Nucleotides and central carbon metabolites after adenylate kinase 4 knockdown in cultured human cells

Adenylate kinase 4 (AK4) is a mitochondrial matrix member of the adenylate kinase family that transfers phosphate between nucleoside triphosphates and AMP and has been linked to mitochondrial energy balance and metabolic reprogramming in cancer cells. Cultured human cells with AK4 knocked down were compared with control cells. A panel of nucleotides, redox cofactors and central carbon intermediates was measured by HILIC LC-MS in negative mode.

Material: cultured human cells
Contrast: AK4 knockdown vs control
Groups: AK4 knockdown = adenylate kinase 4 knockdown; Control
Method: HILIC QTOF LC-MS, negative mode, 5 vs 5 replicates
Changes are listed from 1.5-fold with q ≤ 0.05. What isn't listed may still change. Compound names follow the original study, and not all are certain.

Of 17 compounds tested, none was higher and 1 lower in “AK4 knockdown” than in “Control”.

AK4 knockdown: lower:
Compound	Fold change	Replicates agreeing
Phosphoenolpyruvic acid	2.3-fold	5/5

Phosphoenolpyruvate, the last intermediate before pyruvate in glycolysis, is lower after AK4 knockdown. The cell line is not stated.